**ftnB Bacterial non-heme ferritin-like protein in Escherichia coli**

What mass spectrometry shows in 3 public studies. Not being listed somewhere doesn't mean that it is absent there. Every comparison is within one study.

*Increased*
* biofilms of Escherichia coli strain Ec775 | TMN vs water control | 2.7× (n=4)
* Escherichia coli ATCC 25922 grown to early stationary phase in Mueller-Hinton broth | nitroxoline-resistant mutant M1 vs wild type | 12× (n=4)

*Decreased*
* Escherichia coli ATCC 25922 grown to early stationary phase in Mueller-Hinton broth | nitroxoline-resistant mutant M7 vs wild type | quantified only in wild type (n=4)
* Escherichia coli ATCC 25922 cells grown in LB to early stationary phase | corramycin (0.125x MIC) vs DMSO | quantified only in DMSO control (n=4)